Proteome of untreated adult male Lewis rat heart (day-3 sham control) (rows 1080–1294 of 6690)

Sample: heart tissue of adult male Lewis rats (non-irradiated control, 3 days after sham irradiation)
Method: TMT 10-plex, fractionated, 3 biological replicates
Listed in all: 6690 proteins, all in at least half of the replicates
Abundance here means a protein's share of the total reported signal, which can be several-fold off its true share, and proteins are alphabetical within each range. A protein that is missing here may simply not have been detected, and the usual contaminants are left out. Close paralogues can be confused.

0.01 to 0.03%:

| Gene name | Name |
| --- | --- |
| Aars1 | Alanine--tRNA ligase, cytoplasmic |
| Abcd3 | ATP-binding cassette sub-family D member 3 |
| Abcf1 | ATP-binding cassette sub-family F member 1 |
| Abcf3 | ATP-binding cassette sub-family F member 3 |
| Abhd16a | Phosphatidylserine lipase ABHD16A |
| Acot11 | Acyl-CoA thioesterase 11 |
| Ahsa1 | Activator of Hsp90 ATPase activity 1 |
| Alpk3 | Alpha-kinase 3 |
| Ankrd1 | Ankyrin repeat domain-containing protein 1 |
| Ap3d1 | Adaptor-related protein complex 3 subunit delta 1 |
| Apeh | N-acylaminoacyl-peptide hydrolase |
| Apoh | Apolipoprotein H |
| Arf3 | ADP-ribosylation factor 3 |
| Arhgap21 | Rho GTPase-activating protein 21 |
| Arhgef7 | Rho guanine nucleotide exchange factor 7 |
| Arl6ip5 | PRA1 family protein |
| Arl8a | ADP-ribosylation factor-like GTPase 8A |
| Arpc1a | Actin-related protein 2/3 complex subunit 1A |
| Asah1 | Acid ceramidase |
| Asph | Aspartate-beta-hydroxylase |
| Aspn | Asporin |
| Blvrb | Biliverdin reductase B |
| Ca1 | Carbonic anhydrase 1 |
| Cab39 | Calcium-binding protein 39 |
| Cad | Carbamoyl-phosphate synthetase 2, aspartate transcarbamylase, and dihydroorotase |
| Capg | Macrophage-capping protein |
| Car4 | Carbonic anhydrase 4 |
| CEFIP | Cardiac-enriched FHL2-interacting protein |
| Chd4 | Chromodomain helicase DNA-binding protein 4 |
| Cisd2 | CDGSH iron sulfur domain 2 |
| Clasp2 | CLIP-associating protein 2 |
| Clpp | ATP-dependent Clp protease proteolytic subunit |
| Cmpk1 | UMP-CMP kinase |
| Cndp2 | Cytosolic non-specific dipeptidase |
| Col3a1 | Collagen alpha-1(III) chain |
| Coq10a | Coenzyme Q10A |
| Coro6 | Coronin-6 |
| Cox15 | COX15 cytochrome c oxidase assembly homolog |
| Cox7b | Cytochrome c oxidase subunit 7B, mitochondrial |
| Cpne3 | Copine 3 |
| Crip2 | Cysteine-rich protein 2 |
| Crybg3 | Crystallin beta-gamma domain containing 3 |
| Cse1l | Chromosome segregation 1-like |
| Cspg4 | Chondroitin sulfate proteoglycan 4 |
| Ctbp1 | C-terminal binding protein 1 |
| Cul2 | Cullin 2 |
| Cygb | Cytoglobin, isoform CRA_b |
| Dap3 | Death associated protein 3 |
| Dbi | Acyl-CoA-binding protein |
| Ddt | D-dopachrome tautomerase, isoform CRA_a |
| Ddx17 | DEAD (Asp-Glu-Ala-Asp) box polypeptide 17, isoform CRA_a |
| Ddx46 | Probable ATP-dependent RNA helicase DDX46 |
| Dguok | Deoxyguanosine kinase |
| Dock9 | Dedicator of cytokinesis protein 9 |
| Dpp3 | Dipeptidyl peptidase 3 |
| Dpt | Dermatopontin |
| Dsc2 | Desmocollin 2 |
| Dync1i2 | Cytoplasmic dynein 1 intermediate chain 2 |
| Dync1li2 | Cytoplasmic dynein 1 light intermediate chain 2 |
| Edf1 | Endothelial differentiation-related factor 1 (Predicted) |
| Eftud2 | Elongation factor Tu GTP-binding domain-containing 2 |
| Eif3d | Eukaryotic translation initiation factor 3 subunit D |
| Eif3j | Eukaryotic translation initiation factor 3 subunit J |
| Eif4a1 | Eukaryotic translation initiation factor 4A1 |
| Eif5 | Eukaryotic translation initiation factor 5 |
| Eloc | Elongin-C |
| Emc1 | ER membrane protein complex subunit 1 |
| Ephx1 | Epoxide hydrolase 1 |
| Fahd1 | Oxaloacetate tautomerase FAHD1, mitochondrial |
| Fbxo40 | F-box protein 40 |
| Fdxr | NADPH:adrenodoxin oxidoreductase, mitochondrial |
| Fsd2 | Fibronectin type III and SPRY domain-containing 2 |
| Fundc2 | FUN14 domain-containing 2 |
| Ganab | Alpha glucosidase 2 alpha neutral subunit (Predicted) |
| Gart | Trifunctional purine biosynthetic protein adenosine-3 |
| Gbe1 | Gbe1 protein |
| Gdi1 | Rab GDP dissociation inhibitor alpha |
| Glod4 | Glyoxalase domain-containing protein 4 |
| Gnao1 | Guanine nucleotide-binding protein G(o) subunit alpha |
| Gpx3 | Glutathione peroxidase |
| Gpx4 | Glutathione peroxidase |
| Gsto1 | Glutathione S-transferase omega-1 |
| Gyg1 | Glycogenin-1 |
| Hacd1 | Very-long-chain (3R)-3-hydroxyacyl-CoA dehydratase |
| Hars | Dead end homolog 1 (Zebrafish) |
| Hint1 | Adenosine 5'-monophosphoramidase HINT1 |
| Hint2 | Histidine triad nucleotide binding protein 2 (Predicted), isoform CRA_a |
| Hspb2 | Heat shock protein beta-2 |
| Ide | Insulin-degrading enzyme |
| Inppl1 | Phosphatidylinositol 3,4,5-trisphosphate 5-phosphatase 2 |
| Itih2 | Inter-alpha-trypsin inhibitor heavy chain 2 |
| Itsn2 | Intersectin 2 |
| Kng2 | Kininogen 1 |
| Lars | Leucyl-tRNA synthetase |
| Lars2 | Leucyl-tRNA synthetase 2, mitochondrial |
| LOC100911485 | Mitofusin 2, isoform CRA_a |
| LOC108348078 | ATP-dependent zinc metalloprotease YME1L1 |
| Lpl | Lipoprotein lipase |
| Lrrc47 | Leucine-rich repeat-containing 47 |
| Lrrfip2 | Leucine-rich repeat flightless-interacting protein 2 |
| Maip1 | m-AAA protease-interacting protein 1, mitochondrial |
| Map7d1 | MAP7 domain-containing 1 |
| Mapk1 | Mitogen-activated protein kinase 1 |
| Mapt | Microtubule-associated protein |
| Marc2 | Mitochondrial amidoxime reducing component 2 |
| Me1 | Malic enzyme |
| Mia2 | Melanoma inhibitory activity 2 |
| Mical3 | Microtubule-associated monooxygenase, calponin and LIM domain-containing 3 |
| Mmrn2 | Multimerin 2 |
| Mrc1 | Mannose receptor, C type 1 |
| mrpl11 | Mitochondrial ribosomal protein L11 |
| Mrpl15 | Mitochondrial ribosomal protein L15 |
| Mrpl3 | 39S ribosomal protein L3, mitochondrial |
| Mrpl37 | Large ribosomal subunit protein mL37 |
| Mrpl45 | Mitochondrial ribosomal protein L45 |
| Mrps22 | Mitochondrial ribosomal protein S22 |
| Mta2 | Metastasis-associated 1 family, member 2 |
| Mtch1 | Mitochondrial carrier 1 |
| Mtx1 | Metaxin 1 |
| Myh2 | Myosin-4 |
| Myh8 | Myosin-8 |
| Nap1l4 | Nucleosome assembly protein 1-like 4 |
| Napa | Alpha-soluble NSF attachment protein |
| Napg | NSF attachment protein gamma |
| Nckap1 | Nck-associated protein 1 |
| ND2 | NADH-ubiquinone oxidoreductase chain 2 |
| Nln | Neurolysin, mitochondrial |
| Nudc | Nuclear migration protein nudC |
| Nup93 | Nuclear pore complex protein Nup93 |
| Ogt | O-linked N-acetylglucosamine (GlcNAc) transferase (UDP-N-acetylglucosamine:polypeptide-N-acetylglucosaminyl transferase), isoform CRA_a |
| Oplah | 5-oxoprolinase |
| Oxa1l | OXA1L, mitochondrial inner membrane protein |
| Oxsm | 3-oxoacyl-[acyl-carrier-protein] synthase, mitochondrial |
| Palm | Paralemmin-1 |
| Pcbd2 | Pterin-4 alpha-carbinolamine dehydratase 2 |
| Pcbp2 | Pcbp2 protein |
| Pcnt | Pericentrin |
| Pdlim3 | PDZ and LIM domain 3, isoform CRA_a |
| Pecam1 | Platelet endothelial cell adhesion molecule |
| Pfkl | ATP-dependent 6-phosphofructokinase, liver type |
| Phpt1 | Phosphohistidine phosphatase 1 |
| Pi4ka | Phosphatidylinositol 4-kinase alpha |
| Pisd | Phosphatidylserine decarboxylase proenzyme, mitochondrial |
| Plbd1 | Phospholipase B-like 1 |
| Plcd1 | Phosphoinositide phospholipase C |
| Poldip2 | DNA polymerase delta-interacting protein 2 |
| Popdc1 | Popeye domain-containing protein 1 |
| Ppm1a | Protein phosphatase 1A |
| Ppp1r12c | Protein phosphatase 1, regulatory subunit 12C |
| Ppp1r13l | Protein phosphatase 1, regulatory subunit 13-like |
| Ppp5c | Serine/threonine-protein phosphatase 5 |
| Ppp6r3 | Protein phosphatase 6, regulatory subunit 3 |
| Prep | Prolyl endopeptidase |
| Prkcsh | Protein kinase C substrate 80K-H |
| Prob1 | Proline rich basic protein 1 |
| Psmb1 | Proteasome subunit beta type-1 |
| Psmb5 | Proteasome subunit beta type |
| Psmb7 | Proteasome subunit beta type-7 |
| Psmd12 | Proteasome (Prosome, macropain) 26S subunit, non-ATPase, 12 |
| Ptgis | Prostacyclin synthase |
| Ptgr2 | Prostaglandin reductase 2 |
| Pura | Transcriptional activator protein Pur-alpha |
| Rab18 | Ras-related protein Rab-18 |
| Raly | RALY heterogeneous nuclear ribonucleoprotein |
| Rbm14 | RCG48334, isoform CRA_e |
| Rnh1 | Ribonuclease inhibitor |
| Rpl12 | RCG45615, isoform CRA_a |
| Rpl14 | Large ribosomal subunit protein eL14 |
| Rpl18 | Large ribosomal subunit protein eL18 |
| Rpl30 | Large ribosomal subunit protein eL30 |
| Rplp2 | Large ribosomal subunit protein P2 |
| Rps21 | 40S ribosomal protein S21 |
| Rps24 | 40S ribosomal protein S24 |
| Rps7 | 40S ribosomal protein S7 |
| Safb | Scaffold attachment factor B |
| Scn5a | Sodium channel protein type 5 subunit alpha |
| Sec23a | Sec23 homolog A, coat complex II component |
| Sec24c | SEC24 homolog C, COPII coat complex component |
| Septin11 | Septin-11 |
| Septin2 | Septin-2 |
| Septin9 | Septin-9 |
| Serping1 | Plasma protease C1 inhibitor |
| Sf3b3 | Splicing factor 3b, subunit 3 |
| Sgcg | Sarcoglycan, gamma |
| Slc25a24 | Mitochondrial adenyl nucleotide antiporter SLC25A24 |
| Slc44a2 | Choline transporter-like protein 2 |
| Smarca5 | SWI/SNF related, matrix associated, actin dependent regulator of chromatin, subfamily a, member 5 (Predicted), isoform CRA_a |
| Spryd4 | SPRY domain-containing protein 4 |
| Srp68 | Signal recognition particle subunit SRP68 |
| Stat1 | Signal transducer and activator of transcription |
| Stat3 | Signal transducer and activator of transcription 3 |
| Stat5a | Signal transducer and activator of transcription |
| Stub1 | E3 ubiquitin-protein ligase CHIP |
| Stxbp3 | Syntaxin binding protein 3, isoform CRA_a |
| Syncrip | Heterogeneous nuclear ribonucleoprotein Q |
| Tbc1d4 | TBC1 domain family, member 4 |
| Tcap | Telethonin |
| Tecr | Neuroprotective protein 13 |
| Tgfbi | Transforming growth factor, beta-induced |
| Thrap3 | Thyroid hormone receptor-associated protein 3 |
| Tpm3 | Tropomyosin alpha-3 chain |
| Trim28 | Transcription intermediary factor 1-beta |
| Trnt1 | tRNA nucleotidyl transferase 1 |
| Txnrd1 | Thioredoxin reductase 1, cytoplasmic |
| Ufl1 | E3 UFM1-protein ligase 1 |
| Usp47 | Ubiquitin-specific peptidase 47 |
| Vat1 | Synaptic vesicle membrane protein VAT-1 homolog |
| Vcan | Versican core protein |
| Vnn1 | Vanin 1 |
| Vps26a | Vacuolar protein sorting-associated protein 26A |
| Vps29 | Vacuolar protein sorting-associated protein 29 |
| Vps36 | Vacuolar protein-sorting-associated protein 36 |
| Vtn | Vitronectin |
| Wars1 | Tryptophan--tRNA ligase, cytoplasmic |
| Ybx1 | Nuclease-sensitive element-binding protein 1 |